## Glycine max LOC100798111 valine--tRNA ligase

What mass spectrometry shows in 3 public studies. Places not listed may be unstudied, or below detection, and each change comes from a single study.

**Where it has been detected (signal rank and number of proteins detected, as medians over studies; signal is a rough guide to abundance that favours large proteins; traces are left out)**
• root; no. 740 of 5500 (1 study)
• radicle; no. 890 of 3100 (1 study)
• miso (microbial community with Glycine max); no. 820 of 1200 (1 study)
• tofu; no. 930 of 1300 (1 study)